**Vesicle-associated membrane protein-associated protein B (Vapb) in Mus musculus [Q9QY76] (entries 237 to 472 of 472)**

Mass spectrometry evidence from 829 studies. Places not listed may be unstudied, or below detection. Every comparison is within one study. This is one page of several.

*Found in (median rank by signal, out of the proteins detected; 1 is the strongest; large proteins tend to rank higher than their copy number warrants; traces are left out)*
- glomerular endothelial cells; rank 1300 of 4000 (1 study)
- spermatocytes; rank 1700 of 7000 (1 study)
- cortical cultures (Mus musculus with Human alphaherpesvirus 1); rank 1300 of 4100 (1 study)
- colon; rank 1200 of 3300 (12 studies, middle half 950 to 1500)
- rod photoreceptors; rank 660 of 1100 (1 study)
- cortical thymic epithelial cells; rank 1100 of 2900 (1 study)
- lacrimal gland; rank 780 of 1500 (1 study)
- thymus; rank 1800 of 7800 (3 studies, 710 to 2100)
- bone marrow-derived dendritic cells (Mus musculus with Murine coronavirus); rank 1000 of 2600 (1 study)
- gastruloids; rank 1500 of 5000 (1 study)
- 2-cell embryo; rank 880 of 1800 (2 studies, 750 to 1000)
- NCU10K cells; rank 1200 of 3600 (1 study)
- aortic arch; rank 910 of 1900 (2 studies, 870 to 950)
- back skin; rank 1200 of 3600 (1 study)
- cardiac endothelial cells; rank 960 of 2100 (1 study)
- forepaw; rank 1200 of 3500 (1 study)
- mammary xenograft tumor (Homo sapiens with Mus musculus); rank 1900 of 8100 (1 study)
- activated B cells; rank 1800 of 7800 (2 studies, 1500 to 2200)
- sperm; rank 1400 of 4200 (3 studies, 1200 to 2700)
- CD4+ T cells; rank 1700 of 6600 (8 studies, middle half 1400 to 1900)
- embryonic stem cells; rank 1500 of 5000 (24 studies, middle half 1100 to 1900)
- bone marrow neutrophils; rank 1400 of 4000 (3 studies, 940 to 1400)
- cortical neurons (Mus musculus with West Nile virus); rank 1500 of 4800 (1 study)
- cochlea; rank 770 of 1300 (1 study)
- cortical projection neurons; rank 820 of 1400 (1 study)
- N9 microglia; rank 1700 of 6300 (1 study)
- bone marrow monocytes; rank 1400 of 4100 (1 study)
- aortic root; rank 1100 of 2400 (1 study)
- cone photoreceptors; rank 740 of 1100 (1 study)
- retinal progenitor cells; rank 1500 of 4700 (1 study)
- liver endothelial cells; rank 1400 of 4100 (1 study)
- round spermatids; rank 1700 of 6100 (2 studies, 1300 to 2200)
- medial forebrain bundle; rank 860 of 1500 (1 study)
- CGR8 cells; rank 1700 of 6000 (1 study)
- nucleus accumbens; rank 980 of 1900 (3 studies, 700 to 1300)
- T cells; rank 1800 of 6100 (3 studies, 1000 to 2000)
- large intestine; rank 2000 of 7300 (1 study)
- posterior presomitic mesoderm; rank 2000 of 7400 (1 study)
- MH22a cells; rank 1800 of 6300 (1 study)
- T-cell blasts; rank 1500 of 4100 (1 study)
- activated splenocytes; rank 1700 of 5000 (1 study)
- lineage-negative bone marrow cells; rank 1500 of 4000 (1 study)
- reprogrammed hepatocytes; rank 1500 of 3800 (1 study)
- small intestine; rank 1900 of 6000 (2 studies)
- NSC-34 cells; rank 1900 of 6300 (1 study)
- anterior presomitic mesoderm; rank 2100 of 7500 (1 study)
- somites; rank 2100 of 7500 (1 study)
- CT26 cells; rank 1100 of 2100 (1 study)
- fetal liver HSPCs; rank 1500 of 3800 (1 study)
- tail tendon; rank 1200 of 2300 (1 study)
- ventral mesencephalon; rank 950 of 1500 (1 study)
- blastocyst; rank 1700 of 4400 (3 studies, 1000 to 2000)
- caudate putamen; rank 960 of 1500 (1 study)
- colonic mucus; rank 980 of 1500 (1 study)
- naive CD4+ T cells; rank 1600 of 3800 (3 studies, 1000 to 1700)
- bone marrow inflammatory monocytes; rank 2100 of 6700 (1 study)
- AML cells; rank 1900 of 5600 (1 study)
- thoracic aorta; rank 2300 of 7900 (1 study)
- synovial fluid cells; rank 1500 of 3100 (1 study)
- mIMCD-3 cells; rank 1900 of 5100 (2 studies, 1200 to 2600)
- alveolar macrophages; rank 1700 of 4000 (1 study)
- Hoxb8-FL cells; rank 1400 of 2600 (1 study)
- natural killer cells; rank 1800 of 4600 (1 study)
- paw skin; rank 2300 of 6900 (2 studies, 2100 to 2500)
- bone marrow; rank 1800 of 4400 (4 studies, 990 to 2200)
- reticulocytes; rank 1200 of 1900 (1 study)
- tenocytes; rank 2200 of 6200 (1 study)
- induced regulatory T cells; rank 1900 of 3800 (1 study)
- E0771 cells; rank 2400 of 6000 (1 study)
- naive CD8+ T cells; rank 2300 of 4700 (2 studies, 1800 to 2800)
- muscle satellite cells; rank 1700 of 2700 (1 study)
- pre-B cells; rank 1900 of 3000 (2 studies, 1900 to 2000)
- spinal cord macrophages; rank 3300 of 8400 (1 study)
- bone marrow pro/pre-B cells; rank 2400 of 4200 (1 study)
- preMegE bone marrow progenitors; rank 2500 of 4200 (1 study)
- iKras PDAC cells; rank 2800 of 5100 (1 study)
- preCFU-E bone marrow progenitors; rank 2600 of 4400 (1 study)
- nucleus pulposus; rank 2600 of 4300 (1 study)
- hippocampal graft (Homo sapiens with Mus musculus); rank 3700 of 7600 (1 study)
- neocortex; rank 3100 of 5100 (1 study)
- blood myeloid cells; rank 3500 of 6000 (1 study)
- cancer-associated fibroblasts; rank 3700 of 5500 (1 study)

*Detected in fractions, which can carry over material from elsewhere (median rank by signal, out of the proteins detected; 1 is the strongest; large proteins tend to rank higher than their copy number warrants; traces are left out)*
- retina, membranes; rank 100 of 4200 (1 study)
- GT1-7 cells, mitochondria; rank 160 of 3400 (1 study)
- GT1-7 cells, light organelle pellet; rank 180 of 3500 (1 study)
- liver, nuclear extract; rank 330 of 6500 (1 study)
- inferior colliculus, synaptosome-enriched P2 fraction; rank 310 of 4700 (1 study)
- kidney, nuclear extract; rank 440 of 7200 (1 study)
- hippocampus, synaptic membranes; rank 280 of 2900 (1 study)
- B16-F10 cells, protein aggregates; rank 200 of 1400 (1 study)
- brain and spinal cord, myelin; rank 360 of 4400 (1 study)
- cerebral cortex, synaptosomes; rank 510 of 8100 (1 study)
- mesothelial cells, membranes; rank 440 of 6000 (1 study)
- skeletal muscle, insoluble fraction; rank 240 of 1800 (1 study)
- skeletal muscle, soluble fraction; rank 330 of 3100 (1 study)
- brain microvessels, microvascular fragments; rank 590 of 9100 (1 study)
- T-cell blasts, T-cell immunological synaptosomes; rank 360 of 3300 (1 study)
- MIN6 cells, culture medium; rank 210 of 1100 (1 study)
- skeletal muscle, integral membranes; rank 210 of 1100 (1 study)
- lung, nuclear extract; rank 570 of 7400 (1 study)
- cerebellum, synaptic membranes; rank 370 of 3000 (1 study)
- skeletal muscle, myofibrillar fraction; rank 220 of 1100 (1 study)
- C2C12 cells, nucleus; rank 530 of 5800 (1 study)
- neocortex, polysomes; rank 310 of 2000 (1 study)
- small intestinal epithelial cells, membranes; rank 570 of 6400 (1 study)
- heart, membranes; rank 440 of 3800 (2 studies, 390 to 490)
- brain, synaptosomes; rank 320 of 1800 (1 study)
- bone marrow-derived dendritic cells, phagosomes; rank 360 of 2300 (1 study)
- liver, mitochondria; rank 340 of 2000 (5 studies, 260 to 580)
- striatum, synaptosomes; rank 700 of 7800 (1 study)
- cerebral cortex, synaptoneurosomes; rank 580 of 5500 (2 studies, 390 to 780)
- frontal cortex, synaptosomes; rank 440 of 3000 (1 study)
- hippocampus, autophagic vesicles; rank 340 of 1800 (1 study)
- brain, myelin; rank 270 of 1000 (1 study)
- cortical neuron soma, soma; rank 650 of 5800 (1 study)
- prefrontal cortex, synaptic membranes; rank 480 of 3100 (1 study)
- T-cell blasts, exosomes; rank 500 of 3100 (1 study)
- brain, pericentric heterochromatin; rank 490 of 2800 (1 study)
- cortical neuron neurites, neurites; rank 640 of 4500 (1 study)
- hippocampus, synaptosomes; rank 540 of 3100 (5 studies, 410 to 710)
- primary hepatocytes, insoluble fraction; rank 450 of 2200 (1 study)
- embryonic fibroblasts, membranes; rank 590 of 3700 (1 study)
- striatum, synaptic membranes; rank 510 of 2700 (2 studies)
- cerebral cortex, cytosol; rank 900 of 8200 (1 study)
- gastrocnemius muscle, soluble fraction; rank 660 of 4300 (1 study)
- brain, synaptic vesicles; rank 570 of 3100 (1 study)
- liver, cytoplasm; rank 830 of 6600 (1 study)
- hepatic stellate cells, membranes; rank 640 of 3900 (1 study)
- RAW264.7 cells, phagosomes; rank 560 of 2800 (1 study)
- J774 macrophages, light membranes; rank 590 of 3100 (1 study)
- iKras PDAC cells, OOPS organic phase; rank 550 of 2600 (1 study)
- brain, mitochondria; rank 600 of 3100 (1 study)
- hippocampus, cytosol; rank 960 of 7800 (1 study)
- brain, synaptoneurosomes; rank 720 of 4300 (1 study)
- C2C12 cells, cytoplasm; rank 930 of 6900 (1 study)
- neocortex, 80S ribosomes; rank 540 of 2200 (1 study)
- retina photoreceptor segments, photoreceptor segments; rank 630 of 3000 (1 study)
- lung, integral membranes; rank 560 of 2200 (1 study)
- gonadal white adipocytes, culture medium; rank 1000 of 6900 (1 study)
- cortical neurons, membranes; rank 540 of 1900 (1 study)
- forebrain, integral membranes; rank 550 of 1900 (1 study)
- liver, membranes; rank 740 of 3500 (1 study)
- synaptosomes; rank 710 of 3000 (1 study)
- striatum synaptosomes, synaptosomes; rank 650 of 2500 (1 study)
- brown adipose tissue, mitochondria; rank 850 of 4300 (1 study)
- bone marrow-derived macrophages, phagosomes; rank 600 of 2100 (1 study)
- bone marrow, membranes; rank 1200 of 8500 (1 study)
- pancreas, soluble fraction; rank 830 of 4000 (1 study)
- tail tendon, soluble fraction; rank 670 of 2600 (1 study)
- E0771 LM2 cells, plasma membrane; rank 770 of 3300 (1 study)
- pluripotent stem cells, chromatin; rank 1000 of 5600 (1 study)
- brown adipocytes, mitochondria; rank 820 of 3200 (1 study)
- embryonic stem cells, nucleus; rank 1000 of 4900 (2 studies, 820 to 1200)
- brain, nucleus; rank 820 of 3100 (1 study)
- brain, membranes; rank 940 of 3900 (3 studies, 660 to 960)
- liver, post-nuclear supernatant; rank 1000 of 3800 (1 study)
- stem cells, chromatin; rank 1300 of 4600 (1 study)
- embryonic stem cells, chromatin; rank 1800 of 7900 (1 study)
- heart left ventricle, soluble fraction; rank 1500 of 5500 (1 study)

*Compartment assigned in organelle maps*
- endoplasmic reticulum and golgi apparatus; E14TG2a cells
- endoplasmic reticulum; cortical neurons

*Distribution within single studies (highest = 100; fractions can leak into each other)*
- lung 100, kidney 75, spleen 33, thymus 25
- late 2-cell embryo 100, 4-cell embryo 91, late 1-cell embryo 75, MII oocytes 70, down to blastocyst 29
- brain pericentric heterochromatin 100, brain nucleus 47, liver nucleus 7, liver pericentric heterochromatin 7
- skeletal muscle 100, muscle-tendon junction 96, tendon 48
- BV-2 cells 100, cultured microglia 45, microglia 43
- skeletal muscle 100, brain 81, gonadal adipose tissue 61, subcutaneous white adipose tissue 54, down to bone marrow 23
- dorsal spinal cord 100, dorsal root ganglion 95, sciatic nerve 59, paw skin 19
- fractions of neural stem cells: nucleus 100, whole 70, cytosol 31
- fractions of 4T1 cells: 2800 g pellet 100, motile vesicles 44, large extracellular vesicles 40, blebbisomes 39, down to small extracellular vesicles 7

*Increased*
- high-fat diet vs normal chow diet, in aorta arch of adult male Ldlr-/- mice: 3.1x (n=5)
- TLR9 ligand added vs none, in Rock1 knockout B cells stimulated with anti-IgM and anti-CD40, in splenic CD23+ B cells from mice, purified and stimulated in vitro: 1.3x (n=4)
- Compound 27 Elovl1 inhibitor (5 days) vs vehicle, in cytoplasmic fraction of bone marrow cells from INR leukemic mice co-cultured with bone marrow endothelial cells: 1.6x (n=3)
- LPS (48 h) vs untreated, wild type, in bone marrow-derived macrophages from mice: 1.7x (n=3)
- 4 weeks vs 1 week of age, in brain of C57BL/6J mice: 1.5x (n=9)
- Atg16l1 knockout (tamoxifen) vs wild type (ethanol), in primary cortico-hippocampal neurons from Atg16l1flox:CAG-CreTmx mice cultured in vitro: 1.7x (n=3)
- CYLD-deficient vs wild-type, day 3 of reprogramming, in mouse embryonic fibroblasts and early iPSC colonies during reprogramming with Yamanaka factors: 1.8x (n=3)
- CYLD-deficient vs wild-type, day 4 of reprogramming, in mouse embryonic fibroblasts and early iPSC colonies during reprogramming with Yamanaka factors: 1.7x (n=3)
- dTAG degrader (6 h) vs control, in acid-extracted histone fraction of Hdac1/2-deleted mouse embryonic stem cells expressing HDAC1-FKBP12(F36V): quantified only in dTAG 6 h (n=4)
- Rbm20 R636Q knock-in vs wild type, in NP-40 soluble fraction of left ventricles of 14-17 week old mice: 1.5x (n=6)
- DEN-induced tumor vs saline-treated liver, in mitochondria isolated from liver of adult C3H/HeJ mice: 2.1x (n=8)
- hepatocyte-specific Atg7 knockout vs control, in cytoplasmic fraction of livers from 3-month-old C57BL/6 mice: 1.6x
- IgE and IL-4 vs untreated, in cultured primary mouse mast cells: 1.7x (n=4)
- day 21 vs day 7 of osteogenic differentiation, in matrix vesicles isolated from extracellular matrix of MC3T3-E1 mouse osteoblast cultures: 1.3x (n=3)
- beta-cell Atg7 knockout vs littermate control, in islets of Langerhans from young adult mice: 1.4x (n=3)
- high-fat diet vs control diet, in subcutaneous white adipose tissue of adult male C57BL/6 mice: 1.5x (n=6)
- smooth muscle-specific LRP1 knockout vs wild type, in superior mesenteric artery of 14-week-old mice: 2.2x (n=4)

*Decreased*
- 8-cell embryo vs 4-cell embryo, in mouse oocytes and preimplantation embryos: 1.8x (n=3)
- trametinib plus nintedanib (3 days) vs untreated, in secreted proteins in concentrated culture supernatant of mouse 9091 pancreatic cancer cells: 1.6x (n=3)
- LPS + IL-4 stimulation vs naive, in primary B cells from mouse lymph nodes, activated in culture: 1.6x (n=3)
- blastocyst vs full-grown oocyte, in blastocysts from C57BL/6J female x PWK/PhJ male mice, cultured in vitro from 8-cell embryos vs full-grown oocytes of C57BL/6J female mice: 2.5x (n=2)
- Compound 27 Elovl1 inhibitor (7 days) vs vehicle, in membrane fraction of bone marrow cells from INR leukemic mice co-cultured with bone marrow endothelial cells: 1.8x (n=3)
- Acly shRNA knockdown vs control, in mouse C3H10T1/2 cells: 1.5x (n=3)
- day 3 vs day 0 of reprogramming, CYLD-deficient, in mouse embryonic fibroblasts and early iPSC colonies during reprogramming with Yamanaka factors: 1.7x (n=3)
- Ssbp1 knockout vs control, in ultrapure mitochondria isolated from hearts of 17-week-old mice: 1.5x (n=5)
- Ndufs4 knockout vs non-targeting control, in allograft tumors of mouse melanoma cells grown in C57BL/6 mice: 1.3x (n=4)
- IFN-γ activation vs resting, in phagosomes isolated from RAW264.7 mouse macrophages: 2.2x (n=3)
- homozygous R349P desmin knock-in vs wild type, type I fibers, in laser-microdissected type I fibers of soleus and tibialis anterior muscle from mice: 2.2x (n=3)

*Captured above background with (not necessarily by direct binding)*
- FZD4-BioID pull-down vs GFP-BioID pull-down, in streptavidin pull-downs of V5-FZD4-BioID from mouse bEnd.3 brain endothelial cells vs streptavidin pull-downs of GFP-BioID from mouse bEnd.3 brain endothelial cells: 5.2x (n=2)
- anti-MYT1L pull-down vs IgG control, in wild-type mice, in immunoprecipitates from brain hemispheres of newborn (P0) mice: 3.6x (n=3)
- anti-MYT1L pull-down vs IgG control, in heterozygous Myt1l mutant mice, in immunoprecipitates from brain hemispheres of newborn (P0) mice: 6.4x (n=3)
- wild-type bait pull-down vs control pull-down, in affinity pull-downs from cultured mouse cells: 2x (n=3)
- Advillin-Cre TurboID vs Cre-negative control, both given biotin water, in streptavidin pull-downs from L3-L5 dorsal root ganglia of adult mice fed biotin water: 6.6x (n=8)
- FLAG-Eif4a2 isoform 1 pull-down vs empty FLAG vector, in anti-FLAG pull-downs from Eif4a2-knockout mouse embryonic stem cells: 8.4x (n=3)
- EU-labelled vs no-EU control, 2 h of NANOG degradation, in EU-RNA click-chemistry pull-downs from mouse embryonic stem cells: quantified only in EU 2 h (n=3)
- hydroxylamine-treated vs no-hydroxylamine control, untreated cells, in acyl-biotin exchange pull-downs from immortalized mouse bone marrow-derived macrophages: 3.9x (n=3)
- RACK2 pull-down vs beads without RACK2, in pull-downs with avidin beads from mouse liver lysate: 11x (n=2)
- RACK2 pull-down vs beads without RACK2, both with 10 uM KIKIC peptide, in pull-downs with avidin beads from mouse liver lysate: 6.1x (n=2)
- Pdzd8-3xHA knock-in pull-down vs wild-type (untagged) pull-down, in anti-HA pull-downs from neocortex of postnatal day 10 mice: 25x (n=3)
- B2 SINE 5' fragment RNA pull-down vs biotin-only pull-down, in sciatic nerve axoplasm of mice, pulled down with biotinylated RNA: 3.7x (n=3)
- B2 SINE 3' fragment RNA pull-down vs biotin-only pull-down, in sciatic nerve axoplasm of mice, pulled down with biotinylated RNA: 3.1x (n=3)
- APEX2 labeling vs APEX2-negative control, in streptavidin pull-downs from ventral midbrain of adult mice with APEX2 expressed in dopaminergic neurons: 7.4x (n=4)

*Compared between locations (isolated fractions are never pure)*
- MoVes vs small EVs, in extracellular vesicles from mouse 4T1 breast cancer cells: 6.1x higher (n=3)
- isolated brain endothelial cells vs full brain tissue, in Mus musculus: 1.6x lower (n=4)
- GFP-positive interneurons vs GFP-negative cells, both sham, in Mus musculus: 1.9x lower (n=6)
- kidney vs brain, in Mus musculus: 1.8x lower (n=2)
- kidney vs brain, in Mus musculus: 1.5x lower (n=2)
- lobule layer 8 vs lobule layer 1, in hepatocytes sorted by CD73 and E-cadherin from mouse liver: 1.7x lower (n=5)
- liver vs brain, in Mus musculus: 1.4x lower (n=2)
- nucleus vs cytosol, in mouse neural stem cells: 3.2x higher (n=4)
- sorted mast cells vs total peritoneal exudate cells, in Mus musculus: 1.8x higher (n=6)
- outer nuclear layer vs photoreceptor segments, in control mice, in Mus musculus: 2.3x lower (n=6)
- right atrium vs right ventricle, in heart tissue of mice: 1.5x lower (n=3)
- epithelial cell-enriched fraction vs whole jejunum tissue, in Mus musculus: 2x higher (n=9)
- TIS vs parental cell lysate, in Mus musculus T-cell blasts: 12x higher (n=3)
- exosomes vs parental cell lysate, in Mus musculus T-cell blasts: 12x higher (n=3)
- TIS vs parental cell lysate, in Mus musculus T-cell blasts: 11x higher (n=3)
- exosomes vs parental cell lysate, in Mus musculus T-cell blasts: 7.3x higher (n=3)
- tendon vs central muscle, in soleus muscle of mice, dissected into parts: 2x lower (n=4)
- tendon vs muscle-tendon junction, in soleus muscle of mice, dissected into parts: 2.1x lower (n=4)

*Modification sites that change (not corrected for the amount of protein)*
- S144 phosphorylation (Q9QY76): insulin (100 nM, 10 min) vs no insulin, in dexamethasone-treated cells, in mouse 3T3-L1 adipocytes differentiated in culture: quantified only in dex insulin (n=4)
- S144 phosphorylation (Q9QY76): chronic insulin vs untreated, both insulin-stimulated, in mouse 3T3-L1 adipocytes differentiated in culture: 3x lower (n=4)
- S146 phosphorylation (Q9QY76): insulin (100 nM, 10 min) vs no insulin, in MPQ-treated cells, in mouse 3T3-L1 adipocytes differentiated in culture: 5.5x higher (n=4)
- S156 phosphorylation (Q9QY76): human ULK1 re-expression vs vector control, both starved in HBSS, in ULK1/ULK2 double knockout mouse embryonic fibroblasts: 9.3x higher (n=5)
- S159 phosphorylation (Q9QY76): insulin (100 nM, 10 min) vs no insulin, in control cells, in mouse 3T3-L1 adipocytes differentiated in culture: 1.9x higher (n=6)
- T158 phosphorylation (Q9QY76): human ULK1 re-expression vs vector control, both starved in HBSS, in ULK1/ULK2 double knockout mouse embryonic fibroblasts: 15x higher (n=5)